## C39E9.12 (SAP domain-containing protein) in Caenorhabditis elegans [Q18546]

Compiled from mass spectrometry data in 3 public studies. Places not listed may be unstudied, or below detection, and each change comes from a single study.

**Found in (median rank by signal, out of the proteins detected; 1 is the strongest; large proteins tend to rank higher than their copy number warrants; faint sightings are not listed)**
young adult; rank 3200 of 5400 (1 study)

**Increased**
day 5 vs day 1 of adulthood, wild type [whole adult C. elegans worms]: 1.9× (n=4)
cisplatin (300 ug/ml, 6 h) vs untreated, in sek-1 mutants [1-day-old adult Caenorhabditis elegans sek-1 mutant worms]: 1.3× (n=4)

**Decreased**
rpn-6 RNAi vs empty vector RNAi [whole day 5 adult Caenorhabditis elegans worms]: quantified only in Vector RNAi (n=3)

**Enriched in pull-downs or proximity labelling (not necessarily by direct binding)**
DAF-16::TurboID pull-down vs control line pull-down, wild-type background [streptavidin pull-downs of biotinylated proteins from whole Caenorhabditis elegans animals]: quantified only in DAF-16 wild type (n=3)
DAF-16::TurboID pull-down in daf-2(e1370) vs control line pull-down [streptavidin pull-downs of biotinylated proteins from whole Caenorhabditis elegans animals]: quantified only in DAF-16 daf-2 (n=3)